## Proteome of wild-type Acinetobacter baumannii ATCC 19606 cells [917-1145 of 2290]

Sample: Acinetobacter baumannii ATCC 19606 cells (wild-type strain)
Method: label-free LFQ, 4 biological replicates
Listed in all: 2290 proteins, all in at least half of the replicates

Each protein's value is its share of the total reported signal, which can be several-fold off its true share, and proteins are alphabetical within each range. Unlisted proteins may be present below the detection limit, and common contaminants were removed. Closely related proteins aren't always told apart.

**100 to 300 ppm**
Amylovoran biosynthesis glycosyltransferase AmsE (amsE); Cys regulon transcriptional regulator Cbl (cbl); Phosphopantetheine adenylyltransferase (coaD); 3-demethoxyubiquinol 3-hydroxylase (coq); Serine O-acetyltransferase (cysE); 2,4-dienoyl-CoA reductase (NADPH) (fadH); Ferredoxin, 2Fe-2S type, ISC system (fdx); Glycine cleavage system H protein (gcvH); Hydroxyacylglutathione hydrolase (gloB); Imidazoleglycerol-phosphate dehydratase (hisB); Acyl-CoA dehydrogenase, C-terminal domain protein (HMPREF0010_00052); Uncharacterized protein (HMPREF0010_00069); Glutamate synthase domain protein (HMPREF0010_00302); Uncharacterized protein (HMPREF0010_00337); Uncharacterized protein (HMPREF0010_00396); Poly(Hydroxyalkanoate) granule-associated protein (HMPREF0010_00744); Cupin family protein (HMPREF0010_00818); Amidohydrolase family protein (HMPREF0010_00926); Type VI secretion protein, VC_A0114 family (HMPREF0010_01112); Putative ACR, COG1399 (HMPREF0010_01317); Uncharacterized protein (HMPREF0010_01406); Uncharacterized protein (HMPREF0010_01540).
Polyamine export protein (HMPREF0010_01542); Aldehyde dehydrogenase (HMPREF0010_01789); Uncharacterized protein (HMPREF0010_01794); ABC1 family protein (HMPREF0010_01850); Uncharacterized protein (HMPREF0010_01964); Transporter associated domain protein (HMPREF0010_02024); Lipoprotein releasing system, transmembrane protein, LolC/E family (HMPREF0010_02124); Outer membrane lipoprotein Blc (HMPREF0010_02200); O-acetylhomoserine aminocarboxypropyltransferase (HMPREF0010_02489); DUF7709 domain-containing protein (HMPREF0010_02511); TPM_phosphatase domain-containing protein (HMPREF0010_02527); CobQ/CobB/MinD/ParA nucleotide binding domain protein (HMPREF0010_02566); Uncharacterized protein (HMPREF0010_02594); Uncharacterized protein (HMPREF0010_02684); Nitroreductase family protein (HMPREF0010_02824); Uncharacterized protein (HMPREF0010_02833); Wax ester synthase/acyl-CoA:diacylglycerol acyltransferase (HMPREF0010_02844); Oxidoreductase, short chain dehydrogenase/reductase family protein (HMPREF0010_02876); UPF0145 protein HMPREF0010_02879 (HMPREF0010_02879); Flavodoxin-like domain-containing protein (HMPREF0010_02894); DUF493 domain-containing protein (HMPREF0010_02899); Ubiquinone biosynthesis hydroxylase, UbiH/UbiF/VisC/COQ6 family (HMPREF0010_02948).
Sporulation and cell division repeat protein (HMPREF0010_03200); Pirin family protein (HMPREF0010_03203); CobQ/CobB/MinD/ParA nucleotide binding domain protein (HMPREF0010_03213); BolA-like protein (HMPREF0010_03215); Bacterial transferase hexapeptide repeat protein (HMPREF0010_03285); Putative phosphoglycolate phosphatase, bacterial (HMPREF0010_03353); GroES-like protein (HMPREF0010_03399); Glyoxalase family protein (HMPREF0010_03421); ANK_REP_REGION domain-containing protein (HMPREF0010_03484); Response regulator receiver domain protein (HMPREF0010_03530); Aminopyrimidine aminohydrolase (HMPREF0010_03544); DNA-binding helix-turn-helix protein (HMPREF0010_03589); Hydrolase, alpha/beta domain protein (HMPREF0010_03653); Uncharacterized protein (HMPREF0010_03759); HTH-type transcriptional regulator IscR (iscR); Phosphatidylglycerol--prolipoprotein diacylglyceryl transferase (lgt); Peptide methionine sulfoxide reductase MsrB (msrB); NADH-quinone oxidoreductase subunit N (nuoN); Phosphofructokinase (pfkB); Poly-beta-1,6 N-acetyl-D-glucosamine export porin PgaA (pgaA); Pyrroloquinoline-quinone synthase (pqqC); Pyrroline-5-carboxylate reductase (proC).
N5-carboxyaminoimidazole ribonucleotide mutase (purE); NADPH-dependent 7-cyano-7-deazaguanine reductase (queF); dITP/XTP pyrophosphatase (rdgB); 23S rRNA (guanosine-2-O-)-methyltransferase RlmB (rlmB); Dual-specificity RNA methyltransferase RlmN (rlmN); Ribonuclease R (rnr); RNA polymerase sigma factor RpoH (rpoH); Chromosome partition protein Smc (smc); Tol-Pal system protein TolQ (tolQ); Type VI secretion protein, VC_A0110 family (vasA); Universal bacterial protein YeaZ (yeaZ).

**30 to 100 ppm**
TPP-dependent acetoin dehydrogenase complex, E1 component, beta subunit (acoB); Cation/acetate symporter ActP (actP); Anhydro-N-acetylmuramic acid kinase (anmK); Bis(5-nucleosyl)-tetraphosphatase (apaH); Amino-acid acetyltransferase (argA); Shikimate dehydrogenase (NADP(+)) (aroE); FMN-dependent NADH-azoreductase (azoR); Siroheme synthase (cobA); C4-dicarboxylate transport protein (dctA); AKR5D (dkgB); Iron-sulfur cluster insertion protein ErpA (erpA); Ferrous iron transport protein B (feoB); DNA-binding protein Fis (fis); Dihydrofolate reductase (folA); Bifunctional protein FolC (folC); Cell division protein FtsQ (ftsQ); Gamma-glutamyltransferase (ggt); Bifunctional glutamine synthetase adenylyltransferase/adenylyl-removing enzyme (glnE); Glycerol kinase (glpK); Type II secretion system protein E (gspE); Imidazole glycerol phosphate synthase subunit HisH (hisH); Arc domain-containing protein (HMPREF0010_00003).
Uncharacterized protein (HMPREF0010_00046); Glycosyl transferase family, helical bundle domain protein (HMPREF0010_00050); Putative NAD(P)H nitroreductase (HMPREF0010_00070); Putative phosphohistidine phosphatase SixA (HMPREF0010_00072); Phospholipase, patatin family (HMPREF0010_00087); SCPU domain-containing protein (HMPREF0010_00110); Putative HTH-type transcriptional regulator MetR (HMPREF0010_00218); Hydrolase, P-loop family (HMPREF0010_00225); Transporter, small conductance mechanosensitive ion channel MscS family protein (HMPREF0010_00263); Low molecular weight phosphotyrosine protein phosphatase (HMPREF0010_00298); Universal stress protein (HMPREF0010_00375); LysR substrate binding domain protein (HMPREF0010_00389); Fimbrial protein (HMPREF0010_00600); YARHG domain-containing protein (HMPREF0010_00696); DUF2797 domain-containing protein (HMPREF0010_00701); TonB-dependent siderophore receptor (HMPREF0010_00709); Cys-tRNA(Pro)/Cys-tRNA(Cys) deacylase (HMPREF0010_00735); Nucleotidyl transferase (HMPREF0010_00809); SIR2_2 domain-containing protein (HMPREF0010_00869); Uncharacterized protein (HMPREF0010_00900); Tautomerase enzyme (HMPREF0010_00903); Glutathione S-transferase, N-terminal domain protein (HMPREF0010_00965).
Thioesterase family protein (HMPREF0010_01014); Acyl-CoA dehydrogenase, C-terminal domain protein (HMPREF0010_01015); Enoyl-CoA hydratase/isomerase family protein (HMPREF0010_01080); Uncharacterized protein (HMPREF0010_01141); Uncharacterized protein (HMPREF0010_01206); Acyl-CoA dehydrogenase, C-terminal domain protein (HMPREF0010_01220); Uncharacterized protein (HMPREF0010_01241); Auxiliary transport protein, membrane fusion protein (MFP) family protein (HMPREF0010_01276); Putative phosphomethylpyrimidine kinase (HMPREF0010_01323); Uncharacterized protein (HMPREF0010_01440); Hydrolase, alpha/beta domain protein (HMPREF0010_01519); Uncharacterized protein (HMPREF0010_01586); Nucleotide-binding protein HMPREF0010_01667 (HMPREF0010_01667); Zinc-type alcohol dehydrogenase-like protein (HMPREF0010_01803); Glycosyltransferase, group 1 family protein (HMPREF0010_01808); Lipoprotein (HMPREF0010_01821); LysR substrate binding domain protein (HMPREF0010_01825); AMP-binding enzyme (HMPREF0010_01842); Metallo-beta-lactamase domain protein (HMPREF0010_01858); DnaJ domain protein (HMPREF0010_01875); Polyphosphate kinase 2 (HMPREF0010_01885); AAA_23 domain-containing protein (HMPREF0010_01893).
Lysozyme inhibitor LprI-like N-terminal domain-containing protein (HMPREF0010_01939); Uncharacterized protein (HMPREF0010_02049); Auxiliary transport protein, membrane fusion protein (MFP) family protein (HMPREF0010_02116); Outer membrane efflux protein (HMPREF0010_02117); Rhombotarget A (HMPREF0010_02134); Uncharacterized protein (HMPREF0010_02156); Enoyl-CoA hydratase/isomerase family protein (HMPREF0010_02157); Putative chaperone protein HscC (HMPREF0010_02193); Uncharacterized protein (HMPREF0010_02198); Uncharacterized protein (HMPREF0010_02215); Pseudouridine synthase (HMPREF0010_02225); Uncharacterized protein (HMPREF0010_02234); Transcriptional regulator, TetR family (HMPREF0010_02244); Phosphate ABC transporter, phosphate-binding protein (HMPREF0010_02256); Bacterial transferase hexapeptide repeat protein (HMPREF0010_02267); Cyclic diguanylate phosphodiesterase (EAL) domain protein (HMPREF0010_02279); TonB-dependent siderophore receptor (HMPREF0010_02301); Smr domain protein (HMPREF0010_02322); Multifunctional tRNA nucleotidyl transferase/23-cyclic phosphodiesterase/2nucleotidase/phosphatase (HMPREF0010_02339); ABC transporter, ATP-binding protein (HMPREF0010_02368); Uncharacterized protein (HMPREF0010_02413); TolC family protein (HMPREF0010_02494).
Uncharacterized protein (HMPREF0010_02498); TPM_phosphatase domain-containing protein (HMPREF0010_02526); Uncharacterized protein (HMPREF0010_02558); Uncharacterized protein (HMPREF0010_02582); STAS domain-containing protein (HMPREF0010_02608); TPR repeat region (HMPREF0010_02656); YCII domain-containing protein (HMPREF0010_02701); ATPase/histidine kinase/DNA gyrase B/HSP90 domain protein (HMPREF0010_02715); LPS glycosyltransferase (HMPREF0010_02724); META domain-containing protein (HMPREF0010_02744); Corrinoid adenosyltransferase (HMPREF0010_02746); Methyltranfer_dom domain-containing protein (HMPREF0010_02765); Acetyl-CoA acetyltransferase (HMPREF0010_02770); Flavodoxin (HMPREF0010_02820); Uncharacterized protein (HMPREF0010_02897); Aminopeptidase P domain protein (HMPREF0010_02946); Oxidoreductase, FAD/FMN-binding protein (HMPREF0010_02967); Transcriptional regulator, Fur family (HMPREF0010_03193); Hydrolase, alpha/beta domain protein (HMPREF0010_03217); Putative L-lactate dehydrogenase operon regulatory protein (HMPREF0010_03269); Transcriptional regulator, TetR family (HMPREF0010_03350); Histidine triad domain protein (HMPREF0010_03404).
Glucose/Sorbosone dehydrogenase (HMPREF0010_03408); Secretory lipase (HMPREF0010_03456); Lipoprotein (HMPREF0010_03464); GroES-like protein (HMPREF0010_03541); Beta family protein (HMPREF0010_03604); DUF4142 domain-containing protein (HMPREF0010_03608); Acyltransferase (HMPREF0010_03707); Imidazolonepropionase (hutI); 3-isopropylmalate dehydratase small subunit (leuD); Outer-membrane lipoprotein LolB (lolB); UDP-3-O-acyl-N-acetylglucosamine deacetylase (lpxC); Maleylacetoacetate isomerase (maiA); Malonate decarboxylase, epsilon subunit (mdcH); Methionine biosynthesis protein MetW (metW); Molybdate ABC transporter, periplasmic molybdate-binding protein (modA); UDP-N-acetylglucosamine--N-acetylmuramyl-(pentapeptide) pyrophosphoryl-undecaprenol N-acetylglucosamine transferase (murG); DNA mismatch repair protein MutL (mutL); Formamidopyrimidine-DNA glycosylase (mutM); NDH-1 subunit L (nuoL); Organic hydroperoxide resistance transcriptional regulator (ohrR); Para-aminobenzoate/anthranilate synthase glutamine amidotransferase component II (pabA); Erythronate-4-phosphate dehydrogenase (pdxB).
Pyridoxine/pyridoxamine 5-phosphate oxidase (pdxH); Phosphate-specific transport system accessory protein PhoU (phoU); Phosphate transporter (pitA); Phosphate import ATP-binding protein PstB (pstB); Peptidyl-tRNA hydrolase (pth); Sodium/proline symporter (putP); 7-carboxy-7-deazaguanine synthase (queE); Ribosomal subunit interface protein (raiA); Riboflavin biosynthesis protein (ribF); 50S ribosomal protein L31 (rpmE); 50S ribosomal protein L34 (rpmH); 30S ribosomal protein S12 (rpsL); Zinc metalloprotease (rseP); HTH-type transcriptional regulator RutR (rutR); Phosphoserine phosphatase SerB (serB); Serine/threonine transporter SstT (sstT); Ribosomal RNA small subunit methyltransferase B (sun); Thiamine-phosphate synthase (thiE); tRNA (guanine-N(7)-)-methyltransferase (trmB); tRNA (cytidine/uridine-2-O-)-methyltransferase TrmJ (trmJ).